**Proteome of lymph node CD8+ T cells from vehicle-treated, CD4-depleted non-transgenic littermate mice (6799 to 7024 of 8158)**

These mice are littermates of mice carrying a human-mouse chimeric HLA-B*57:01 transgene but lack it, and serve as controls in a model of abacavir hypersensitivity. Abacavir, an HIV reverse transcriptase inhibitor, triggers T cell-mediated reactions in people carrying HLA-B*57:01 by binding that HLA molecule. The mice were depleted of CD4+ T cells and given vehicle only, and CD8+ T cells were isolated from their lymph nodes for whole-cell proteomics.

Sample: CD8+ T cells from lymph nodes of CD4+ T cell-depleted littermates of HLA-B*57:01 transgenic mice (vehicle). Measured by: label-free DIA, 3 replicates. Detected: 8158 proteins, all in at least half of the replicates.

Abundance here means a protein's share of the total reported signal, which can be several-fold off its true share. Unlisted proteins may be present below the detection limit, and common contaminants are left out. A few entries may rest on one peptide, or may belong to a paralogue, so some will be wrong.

Q99KU6 (Bombesin receptor-activated protein C6orf89 homolog): 2 ppm; Dnajb9: 2 ppm; Glmp: 2 ppm; Cnnm2: 1.9 ppm; Csf1r: 1.9 ppm; Eef2kmt: 1.9 ppm; B3galt6: 1.9 ppm; Fhip1b: 1.9 ppm; Birc3: 1.9 ppm; Gsk3b: 1.9 ppm; Fbxl14: 1.9 ppm; Pwwp2a: 1.9 ppm; Vcpkmt: 1.9 ppm; Piga: 1.9 ppm; L3mbtl3: 1.9 ppm; Sh3pxd2a: 1.9 ppm; Zfp36: 1.9 ppm; P01738 (T-cell receptor alpha chain V region PHDS58): 1.9 ppm; Kif5c: 1.9 ppm; Kdm5b: 1.9 ppm; Zeb1: 1.9 ppm; Dnajc14: 1.9 ppm; Cybb: 1.9 ppm; Slc25a14: 1.9 ppm; Fkbp1a: 1.9 ppm.
Cd69: 1.9 ppm; Atg4a: 1.9 ppm; Trim8: 1.9 ppm; Chd9: 1.9 ppm; Tacc3: 1.9 ppm; Ppdpf: 1.9 ppm; Racgap1: 1.9 ppm; Recql5: 1.9 ppm; Zfp82: 1.9 ppm; Txnrd3: 1.9 ppm; Tns1: 1.9 ppm; Snx33: 1.9 ppm; Maml1: 1.9 ppm; Gmcl1: 1.9 ppm; Baz2b: 1.9 ppm; Mul1: 1.9 ppm; Stx11: 1.9 ppm; Fhip2b: 1.9 ppm; Rab3d: 1.9 ppm; Gins2: 1.9 ppm; Mttp: 1.9 ppm; Stard3nl: 1.9 ppm; Slc39a10: 1.9 ppm; Talpid3: 1.9 ppm; Bora: 1.9 ppm.
Zbed4: 1.9 ppm; Adgrg5: 1.9 ppm; Tram2: 1.9 ppm; Mdm4: 1.9 ppm; Phyh: 1.9 ppm; Zc3h3: 1.9 ppm; Specc1l: 1.9 ppm; Kif13a: 1.9 ppm; Bcl11a: 1.9 ppm, found in 2 of 3; Asph: 1.9 ppm; Pnpla8: 1.9 ppm; Cnnm4: 1.9 ppm; Tmbim6: 1.9 ppm; Ndfip2: 1.9 ppm; Rnf8: 1.9 ppm; Tacc2: 1.9 ppm; L3mbtl2: 1.9 ppm; Q8R3C1 (Uncharacterized protein C2orf42 homolog): 1.9 ppm; Mbtps2: 1.9 ppm; Sdccag8: 1.8 ppm; Esrra: 1.8 ppm; St3gal4: 1.8 ppm; Grpel2: 1.8 ppm; Plekhm2: 1.8 ppm; Gzmc: 1.8 ppm.
Smim14: 1.8 ppm; Mis12: 1.8 ppm; Tmco6: 1.8 ppm; Mtfp1: 1.8 ppm; Gfi1: 1.8 ppm; Znhit2: 1.8 ppm; Blm: 1.8 ppm; Cep83: 1.8 ppm; Dph6: 1.8 ppm; Maob: 1.8 ppm; Yod1: 1.8 ppm; Niban2: 1.8 ppm; Dnase2: 1.8 ppm; Kntc1: 1.8 ppm; Eno2: 1.8 ppm; Gabarap: 1.8 ppm; Ncf2: 1.8 ppm; Fam20b: 1.8 ppm; Tdrd7: 1.8 ppm; Ppp1r3f: 1.8 ppm; Slc41a1: 1.8 ppm; Klhl3: 1.8 ppm; Proser1: 1.8 ppm; Zfand3: 1.8 ppm; Tmem165: 1.8 ppm.
Fam118a: 1.8 ppm; Bltp1: 1.8 ppm; Zbtb33: 1.8 ppm; Mmaa: 1.8 ppm; Stom: 1.8 ppm; Kdm8: 1.8 ppm; Foxo4: 1.8 ppm; Ppp2r5b: 1.8 ppm; Zfp64: 1.8 ppm; Map7: 1.8 ppm; Asxl2: 1.8 ppm; Togaram1: 1.8 ppm; Slc25a28: 1.8 ppm; Gtf2ird2: 1.8 ppm; Ca3: 1.8 ppm; Ggt5: 1.8 ppm; Pik3cb: 1.8 ppm; Bcat1: 1.8 ppm; Trim44: 1.8 ppm; Ncald: 1.8 ppm; Mknk2: 1.8 ppm; Cps1: 1.8 ppm; Mast4: 1.8 ppm; Atad5: 1.8 ppm; Parp8: 1.8 ppm.
Tcf12: 1.8 ppm; Dhx32: 1.8 ppm; Mettl15: 1.8 ppm; Dtx3: 1.8 ppm; Nagk: 1.8 ppm; Map3k8: 1.8 ppm; Cdca2: 1.8 ppm; Ccdc77: 1.8 ppm; Gab3: 1.8 ppm; Slc25a23: 1.8 ppm; Tmem177: 1.8 ppm; Scamp1: 1.8 ppm; Tmem42: 1.8 ppm; B1ARW8 (Uncharacterized protein C1orf122 homolog): 1.8 ppm; Pde4dip: 1.8 ppm; Dcaf10: 1.8 ppm; Ccdc97: 1.7 ppm; Hexd: 1.7 ppm, found in 2 of 3; Rmdn2: 1.7 ppm; Ttc7b: 1.7 ppm; Ccr9: 1.7 ppm; Fan1: 1.7 ppm; Echdc3: 1.7 ppm, found in 2 of 3; Prdm15: 1.7 ppm; Swsap1: 1.7 ppm.
Prickle3: 1.7 ppm; Cit: 1.7 ppm; Piezo1: 1.7 ppm; Snx20: 1.7 ppm; Lrrc58: 1.7 ppm; Tbc1d31: 1.7 ppm; Gdpd1: 1.7 ppm; Tchp: 1.7 ppm; Cd79a: 1.7 ppm; Gemin8: 1.7 ppm; Cp: 1.7 ppm; Cd81: 1.7 ppm; Ngp: 1.7 ppm; Actmap: 1.7 ppm; Orai2: 1.7 ppm, found in 2 of 3; Klhl24: 1.7 ppm; Ttk: 1.7 ppm, found in 2 of 3; Tmem30a: 1.7 ppm; Btd: 1.7 ppm; Cdc14b: 1.7 ppm; Atp4a: 1.7 ppm; St3gal6: 1.7 ppm; Rnpepl1: 1.7 ppm; Atxn7: 1.7 ppm; Tesk1: 1.7 ppm.
Cd79b: 1.7 ppm, found in 2 of 3; Lpgat1: 1.7 ppm; Def8: 1.7 ppm; Pprc1: 1.7 ppm; Arid3b: 1.7 ppm; Napepld: 1.7 ppm; Sap30: 1.7 ppm; Ift80: 1.7 ppm; Cfap410: 1.7 ppm; Foxp3: 1.7 ppm; Thap4: 1.7 ppm; Klra7: 1.7 ppm; Zmat5: 1.7 ppm; Cox7a1: 1.7 ppm; Mgll: 1.7 ppm; Simc1: 1.7 ppm; Pik3ap1: 1.7 ppm; Nfia: 1.7 ppm; Cdca3: 1.7 ppm; Gmnn: 1.7 ppm, found in 2 of 3; Zbtb43: 1.7 ppm; Atxn7l3: 1.7 ppm; Pik3ca: 1.7 ppm; Dsn1: 1.7 ppm; Slf1: 1.7 ppm.
Chrac1: 1.7 ppm; Dock9: 1.7 ppm; Rida: 1.7 ppm; Tktl2: 1.7 ppm; Serhl: 1.7 ppm, found in 2 of 3; Dipk2a: 1.7 ppm; Igflr1: 1.7 ppm; Spata2l: 1.7 ppm; Abca1: 1.7 ppm; Lag3: 1.7 ppm; Gin1: 1.7 ppm; Tmtc4: 1.7 ppm; Mapk11: 1.7 ppm; Stard4: 1.7 ppm; Snapc2: 1.7 ppm; Topors: 1.6 ppm; Prkce: 1.6 ppm; Rnf187: 1.6 ppm; Pdcd1: 1.6 ppm; Zwint: 1.6 ppm; Mbnl3: 1.6 ppm; Thbs1: 1.6 ppm; Alas1: 1.6 ppm; B3galnt2: 1.6 ppm; Cd86: 1.6 ppm.
Q8BN57 (Protein C3orf33 homolog): 1.6 ppm.